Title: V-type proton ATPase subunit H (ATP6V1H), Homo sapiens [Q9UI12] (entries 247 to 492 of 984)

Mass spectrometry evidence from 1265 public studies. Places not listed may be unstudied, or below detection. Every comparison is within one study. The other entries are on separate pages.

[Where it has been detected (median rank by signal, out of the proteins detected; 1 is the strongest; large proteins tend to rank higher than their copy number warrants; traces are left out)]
• HUVEC | #1800 of 6500 (5 studies, 1400 to 2600)
• astrocytes (Homo sapiens with Human immunodeficiency virus 1 with Severe acute respiratory syndrome coronavirus 2) | #1600 of 5600 (1 study)
• glioma stem cells | #1800 of 7000 (3 studies, 1600 to 2700)
• AC16 cells | #1800 of 6500 (2 studies, 1400 to 2100)
• SH-SY5Y cells | #1900 of 7500 (13 studies, middle half 1400 to 2700)
• WM-266-4 cells | #1100 of 2500 (1 study)
• oocytes | #960 of 1900 (1 study)
• NCI-H1568 cells | #1900 of 7200 (1 study)
• dermal interstitial fluid | #790 of 1300 (1 study)
• MUTZ-3 cells | #1400 of 4200 (1 study)
• SW1990 cells | #1800 of 7000 (1 study)
• patient-derived glioblastoma cells | #1400 of 4100 (1 study)
• intervertebral disc | #830 of 1400 (1 study)
• NT2 cells | #1700 of 6100 (2 studies, 1200 to 2200)
• ovarian tumor | #1900 of 7300 (3 studies, 1500 to 2200)
• myoblasts | #1300 of 3400 (1 study)
• neural stem cells | #2000 of 8400 (2 studies, 1200 to 2900)
• fibroblasts (Homo sapiens with Human betaherpesvirus 5) | #1800 of 6900 (1 study)
• BT-474 cells | #1700 of 5800 (4 studies, 1600 to 2200)
• esophageal epithelium | #1100 of 2500 (1 study)
• ME-1 cells | #1700 of 5800 (1 study)
• lung | #1400 of 4000 (8 studies, middle half 1400 to 1600)
• HEK293 Flp-In cells | #2100 of 8400 (1 study)
• iPSC-derived astrocytes (Homo sapiens with JC polyomavirus) | #2000 of 7600 (1 study)
• bone marrow mesenchymal stromal cells | #1600 of 4800 (2 studies, 1200 to 1900)
• intestinal organoid monolayers (Homo sapiens with microbial community) | #1800 of 6300 (1 study)
• THP-1 cells (Homo sapiens with Mycobacterium marinum) | #1200 of 3100 (1 study)
• MRC-5 cells | #1500 of 4700 (2 studies, 1400 to 1700)
• lung adenocarcinoma cells | #1900 of 7100 (2 studies, 1800 to 2000)
• exocrine pancreas | #1900 of 6700 (1 study)
• liver sinusoidal endothelial cells | #1900 of 6800 (1 study)
• 293T cells (Homo sapiens with Severe acute respiratory syndrome coronavirus 2) | #2000 of 7600 (1 study)
• NALM-6 cells | #2100 of 8100 (1 study)
• A549-hACE2 cells | #1900 of 6700 (1 study)
• U251 cells | #1700 of 5400 (3 studies, 1500 to 2600)
• myoblasts (Homo sapiens with Zika virus) | #1300 of 3300 (1 study)
• HaCaT cells | #1600 of 4900 (6 studies, 960 to 2000)
• PeTa cells | #1400 of 3700 (1 study)
• HAP1 cells | #1900 of 7100 (10 studies, middle half 1800 to 2100)
• MV4-11 cells | #1800 of 6300 (6 studies, 1200 to 2000)
• peripheral blood AML blasts | #1700 of 5500 (1 study)
• HFFF2 cells | #1900 of 6700 (1 study)
• KM12L4a cells | #1700 of 5600 (1 study)
• NCI-H2030 cells | #1900 of 6500 (2 studies, 1700 to 2000)
• VL-17A cells | #1800 of 6100 (1 study)
• skull bone marrow | #1500 of 4300 (1 study)
• endothelial cells | #1500 of 4300 (1 study)
• 293T cells | #1700 of 5400 (2 studies, 1400 to 2000)
• HFF-1 cells | #1600 of 4700 (4 studies, 1500 to 1900)
• pelvis bone marrow | #1700 of 5500 (1 study)
• trigeminal ganglion | #1100 of 2300 (1 study)
• T-REx-293 cells | #2000 of 7100 (2 studies, 1600 to 2300)
• skin fibroblasts | #1500 of 4300 (8 studies, middle half 920 to 1900)
• GP2d cells | #1800 of 6200 (1 study)
• HepAD38 cells | #1500 of 4400 (1 study)
• SIG-M5 cells | #1800 of 5800 (1 study)
• THP-1 cells | #1600 of 4600 (18 studies, middle half 1200 to 1900)
• LS1034 cells | #2100 of 7900 (1 study)
• skull | #1500 of 4200 (2 studies)
• NB4 cells | #1600 of 4900 (2 studies, 1000 to 2300)
• Jurkat cells | #1900 of 6200 (17 studies, middle half 1600 to 2100)
• bronchial epithelial cells (Homo sapiens with Severe acute respiratory syndrome-related coronavirus) | #1700 of 5400 (1 study)
• carotid artery | #1100 of 2200 (1 study)
• bile duct | #1600 of 4600 (1 study)
• SK-MEL-239 cells | #1600 of 4700 (1 study)
• AML blasts | #1800 of 5800 (2 studies, 1400 to 2200)
• dermal lymphatic endothelial cells | #1600 of 4600 (1 study)
• CD34+ hematopoietic stem/progenitor cells | #2000 of 7000 (1 study)
• SK-MEL-147 cells | #2100 of 8000 (1 study)
• SK-N-BE(2) cells (Homo sapiens with Human alphaherpesvirus 3) | #1800 of 5600 (1 study)
• lymphoma cell lines | #2300 of 9100 (1 study)
• OVCAR-8 cells | #1800 of 6000 (3 studies, 1400 to 2800)
• Huh7 cells | #2000 of 7200 (11 studies, middle half 1900 to 2500)
• skin mast cells | #1300 of 2900 (1 study)
• RPE1 cells | #1500 of 3800 (4 studies, 1400 to 1900)
• tumor | #1900 of 6200 (1 study)
• dermis | #1200 of 2500 (2 studies, 1000 to 1400)
• bronchial epithelial cells (Homo sapiens with Severe acute respiratory syndrome coronavirus 2) | #1700 of 5400 (1 study)
• adrenal gland | #1900 of 6300 (3 studies, 890 to 2500)
• fibroblasts | #1800 of 5700 (6 studies, 1400 to 3000)
• BT40 cells | #1600 of 4600 (1 study)
• pancreatic stellate cells | #1600 of 4200 (1 study)
• sputum | #1100 of 2200 (2 studies, 1000 to 1200)
• neuroepithelial stem cells | #1400 of 3200 (1 study)
• MIA PaCa-2 cells | #1800 of 5600 (10 studies, middle half 1600 to 2100)
• Caco-2 cells | #1700 of 4900 (6 studies, 1400 to 2100)
• head and neck squamous cell carcinoma tumor | #2300 of 9200 (1 study)
• A549-hACE2 cells (Homo sapiens with Severe acute respiratory syndrome coronavirus 2) | #2000 of 6700 (1 study)
• CD8+ CAR-T cells | #1900 of 6400 (1 study)
• SiHa cells (Homo sapiens with Human papillomavirus type 16) | #1500 of 3900 (1 study)
• glioblastoma stem cells | #1400 of 3400 (1 study)
• HBEC3-KT cells | #1700 of 4600 (1 study)
• T47D cells | #1600 of 4300 (8 studies, middle half 1300 to 2100)
• stem cell-derived islets | #1700 of 4700 (1 study)
• induced pluripotent stem cells | #2100 of 7300 (17 studies, middle half 2000 to 2400)
• D283 Med cells | #2400 of 9600 (1 study)
• GAMG cells | #2000 of 7000 (2 studies, 1800 to 2200)
• mobilized peripheral blood CD34+ cells | #2200 of 8300 (1 study)
• myospheres | #1200 of 2500 (1 study)
• N/TERT keratinocytes | #1700 of 4700 (1 study)
• colon goblet cells | #2000 of 6800 (1 study)
• epidermal keratinocytes | #1300 of 2900 (3 studies, 680 to 1400)
• iPS cells | #2100 of 7100 (2 studies, 1900 to 2200)
• cultured cancer cells | #2300 of 8300 (1 study)
• PC-3 cells | #2000 of 6400 (9 studies, middle half 2000 to 2700)
• HEK293 cells | #1900 of 6000 (45 studies, middle half 1500 to 2500)
• cardiac fibroblasts | #1400 of 3200 (2 studies)
• blood outgrowth endothelial cells | #2300 of 8300 (1 study)
• spleen | #1400 of 3200 (1 study)
• blastocyst | #1900 of 5800 (1 study)
• HGEK-16 gingival keratinocytes (Homo sapiens with Aggregatibacter aphrophilus) | #1400 of 3300 (1 study)
• prostate tumor xenograft | #970 of 1500 (1 study)
• ovarian carcinoma | #1700 of 4400 (1 study)
• peripheral blood mononuclear cells | #2000 of 6100 (4 studies, 820 to 2400)
• HFFF-TERT fibroblasts | #2100 of 6900 (2 studies, 2000 to 2200)
• MO3.13 cells | #1200 of 2400 (2 studies, 760 to 1700)
• liver metastasis | #2100 of 7000 (1 study)
• jejunal enterocytes | #2000 of 6200 (1 study)
• pancreas | #1500 of 3600 (6 studies, 1000 to 3000)
• MKL-1 cells (Homo sapiens with Merkel cell polyomavirus) | #1600 of 3900 (1 study)
• KM12C cells | #2100 of 6800 (1 study)
• OMM2.3 cells | #1400 of 3300 (1 study)
• B cells | #1800 of 4900 (2 studies, 530 to 3000)
• urinary bladder | #1700 of 4600 (1 study)
• neural progenitor cells | #2000 of 6500 (4 studies, 1500 to 2500)
• HFFF-TERT fibroblasts (Homo sapiens with Vaccinia virus) | #2100 of 6900 (2 studies, 2000 to 2200)
• BT-549 cells | #2100 of 7000 (3 studies, 1600 to 2300)
• lung endothelial cells | #2300 of 8500 (1 study)
• HCT-15 cells | #1900 of 5400 (1 study)
• AML cells | #1900 of 5800 (4 studies, 1300 to 3900)
• MEG-01 cells | #2200 of 7300 (2 studies, 1800 to 2500)
• exocrine pancreas parenchyma | #1300 of 2500 (1 study)
• enteroids | #2000 of 6300 (1 study)
• intervertebral disc (Homo sapiens with Mycobacterium tuberculosis) | #950 of 1400 (1 study)
• kidney endothelial cells | #2400 of 8500 (1 study)
• RC-K8 cells | #2300 of 7800 (1 study)
• pluripotent stem cell-derived neurons | #1600 of 4100 (1 study)
• breast | #2000 of 5900 (3 studies, 1500 to 2500)
• dental pulp stem cells | #1700 of 4400 (1 study)
• heart left ventricle | #2100 of 6800 (2 studies, 1800 to 2500)
• liver spheroids | #2000 of 5900 (1 study)
• ML-2 cells | #2000 of 5800 (1 study)
• coronary artery endothelial cells | #1600 of 3900 (4 studies, 1300 to 3300)
• SEM cells | #2300 of 8100 (1 study)
• HaCaT cells (Homo sapiens with Human alphaherpesvirus 1) | #2000 of 5800 (1 study)
• HGEK-16 gingival keratinocytes (Homo sapiens with Aggregatibacter actinomycetemcomitans) | #1500 of 3300 (1 study)
• OPM-2 cells | #2300 of 8100 (1 study)
• breast tumor | #1700 of 4100 (7 studies, 1000 to 2300)
• glomerulus | #1400 of 2900 (2 studies, 1300 to 1500)
• CaOV3 cells | #1800 of 5000 (1 study)
• trophectoderm stem cells | #1400 of 3000 (1 study)
• SUM159PT cells | #1900 of 5600 (5 studies, 1800 to 2600)
• KGN cells | #1700 of 4100 (3 studies, 1200 to 2100)
• cardiac endothelial cells | #2400 of 8400 (1 study)
• Hs 578T cells | #2000 of 5600 (2 studies, 1800 to 2200)
• HGEK-16 gingival keratinocytes | #1500 of 3100 (1 study)
• OCI cells | #1400 of 2900 (1 study)
• A549 cells (Homo sapiens with Human adenovirus C serotype 5) | #2000 of 5600 (1 study)
• stem cell-derived cerebral organoids | #2000 of 5600 (1 study)
• left ventricle myocardium | #1400 of 2700 (1 study)
• umbilical vein endothelial cells | #2000 of 5900 (3 studies, 2000 to 2900)
• brain endothelial cells | #2400 of 8500 (1 study)
• CD4+ CAR-T cells | #1900 of 5100 (1 study)
• Ramos cells | #2000 of 5500 (4 studies, 1700 to 2200)
• SET-2 cells | #2000 of 5900 (1 study)
• 22Rv1 cells | #1900 of 5100 (8 studies, middle half 1400 to 2100)
• lentoid bodies | #2500 of 8700 (1 study)
• low-density neutrophils | #1500 of 3200 (1 study)
• left atrium | #1900 of 5300 (1 study)
• urine | #1300 of 2300 (4 studies, 1200 to 1600)
• skin tumor | #2100 of 6500 (1 study)
• differentiated neural progenitor cells | #2000 of 5900 (1 study)
• gingival crevicular fluid (Homo sapiens with microbial community) | #1300 of 2500 (1 study)
• OCI-AML5 cells | #2000 of 5900 (1 study)
• DLD-1 cells | #1700 of 4200 (8 studies, middle half 1300 to 2000)
• H9 embryonic stem cells | #1800 of 4600 (1 study)
• endothelial colony forming cells | #2400 of 8300 (1 study)
• BT-20 cells | #2100 of 6000 (2 studies, 1700 to 2400)
• ReN-derived astrocytes | #1300 of 2300 (1 study)
• jejunal enteroids | #2200 of 6700 (1 study)
• RD cells | #2300 of 7700 (2 studies, 2300 to 2400)
• dermal microvascular endothelial cells | #2200 of 6700 (2 studies, 2000 to 2400)
• CD34+ bone marrow cells | #1700 of 4100 (1 study)
• bone marrow mesenchymal progenitor cells | #1600 of 3500 (1 study)
• A549 cells (Homo sapiens with Influenza A virus) | #2300 of 7100 (4 studies, 1900 to 2800)
• Huh7 cells (Homo sapiens with Severe acute respiratory syndrome coronavirus 2) | #2300 of 7600 (1 study)
• luminal progenitor cells | #2100 of 5800 (1 study)
• colon | #1800 of 4400 (7 studies, 1100 to 2900)
• NT2-D1 cells | #1900 of 4800 (1 study)
• thyroid gland | #1700 of 4100 (2 studies, 1500 to 1900)
• CD4+ T cells | #2400 of 7700 (3 studies, 1600 to 3200)
• OCI-AML2 cells | #2000 of 5200 (2 studies, 1900 to 2000)
• neuroblastoma cells | #1700 of 3800 (1 study)
• pelvis | #2000 of 5400 (1 study)
• NIH:OVCAR-3 cells | #1900 of 4900 (1 study)
• U2OS cells | #2000 of 5200 (18 studies, middle half 1800 to 2500)
• Burkitt lymphoma tumor | #1900 of 4900 (1 study)
• pericytes (Homo sapiens with Human immunodeficiency virus 1 with Severe acute respiratory syndrome coronavirus 2) | #2200 of 6500 (1 study)
• HEK293T cells | #2000 of 5500 (41 studies, middle half 1800 to 2200)
• BLM cells | #2400 of 7700 (1 study)
• testis | #1700 of 3900 (2 studies, 1300 to 2100)
• iPSC-derived cardiac cells | #2300 of 6800 (1 study)
• JeKo-1 cells | #2000 of 5500 (1 study)
• urothelial cells (Homo sapiens with BK polyomavirus) | #2400 of 7500 (1 study)
• hESC-derived organoids | #2300 of 7200 (1 study)
• colorectal cancer organoids | #2200 of 6300 (2 studies, 2000 to 2300)
• HUVEC-CS cells | #2100 of 5900 (1 study)
• stratum corneum | #1600 of 3500 (1 study)
• H4 cells | #2000 of 5100 (1 study)
• urothelial cells | #2400 of 7500 (1 study)
• A-498 cells | #2000 of 5300 (2 studies, 1900 to 2200)
• HepG2 cells | #2100 of 6000 (20 studies, middle half 1900 to 2400)
• GSC456 glioblastoma stem cells | #2300 of 7000 (1 study)
• A549-ACE2 cells | #2100 of 5700 (3 studies, 1800 to 2400)
• N/TERT-1 keratinocytes | #2300 of 6900 (1 study)
• cholangiocytes | #2400 of 7500 (1 study)
• myocardium | #2200 of 6000 (1 study)
• prostate cancer organoids | #2300 of 7100 (1 study)
• pericytes (Homo sapiens with Severe acute respiratory syndrome coronavirus 2) | #2200 of 6500 (1 study)
• HL-60 cells | #2100 of 5500 (4 studies, 1300 to 2300)
• Caco-2 cells (Homo sapiens with Severe acute respiratory syndrome coronavirus 2) | #2000 of 5100 (4 studies, 1900 to 2100)
• HPAC cells | #2200 of 6100 (1 study)
• liver endothelial cells | #2600 of 8400 (1 study)
• MDA-MB-231-LM2 cells | #2100 of 5600 (1 study)
• SU-DIPGXIII cells | #1400 of 2600 (1 study)
• A549-ACE2 cells (Homo sapiens with Severe acute respiratory syndrome coronavirus 2) | #2100 of 5700 (3 studies, 2000 to 2800)
• SW620 cells | #2300 of 6700 (4 studies, 2000 to 2900)
• KURAMOCHI cells | #2000 of 5100 (1 study)
• HT-1080 cells | #2000 of 5000 (5 studies, 1400 to 2100)
• cancer cell lines | #2300 of 6900 (2 studies, 2100 to 2600)
• skeletal muscle myotubes | #1600 of 3400 (2 studies, 1400 to 1900)
• brown adipocytes | #1600 of 3100 (1 study)
• HGEK-16 gingival keratinocytes (Homo sapiens with Aggregatibacter aphrophilus with Aggregatibacter actinomycetemcomitans) | #1600 of 3300 (1 study)
• bone marrow plasma cells | #2200 of 5900 (1 study)
• lymphoblastoid cells | #1700 of 3600 (2 studies)
• differentiated neurons | #1600 of 3200 (1 study)
• glioblastoma primary cells | #1600 of 3200 (1 study)
• iPSC-derived myoblasts | #2100 of 5700 (1 study)
• PSN1 cells | #2700 of 8900 (1 study)
• A375R cells | #2100 of 5600 (1 study)
• pancreatic stroma | #1300 of 2000 (1 study)
• A2780 cells | #2400 of 7300 (3 studies, 1700 to 2600)
• MDA-MB-468 cells | #2100 of 5600 (5 studies, 1500 to 2400)
• bone marrow leukemic blasts | #1300 of 2200 (1 study)
• skeletal muscle | #1900 of 4400 (4 studies, 280 to 2700)
• nasal epithelium ALI culture | #1900 of 4300 (1 study)